# rps902 (Small ribosomal subunit protein uS4B), Schizosaccharomyces pombe

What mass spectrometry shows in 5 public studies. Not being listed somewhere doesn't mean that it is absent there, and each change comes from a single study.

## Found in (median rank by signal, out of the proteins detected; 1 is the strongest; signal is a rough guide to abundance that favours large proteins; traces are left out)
• cultured cells [no. 74 of 2400 (3 studies, 42 to 530)]

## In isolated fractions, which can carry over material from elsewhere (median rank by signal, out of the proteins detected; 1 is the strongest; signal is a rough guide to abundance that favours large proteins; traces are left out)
• cultured cells, culture medium [no. 530 of 2800 (1 study)]

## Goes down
• phosphate-free medium for 4 h vs before starvation [Schizosaccharomyces pombe whole-cell lysates]: 1.5×
• phosphate-free medium for 8 h vs before starvation [Schizosaccharomyces pombe whole-cell lysates]: 3.1×
• phosphate-free medium for 12 h vs before starvation [Schizosaccharomyces pombe whole-cell lysates]: 3.8×
• phosphate-free medium for 24 h vs before starvation [Schizosaccharomyces pombe whole-cell lysates]: 5.5×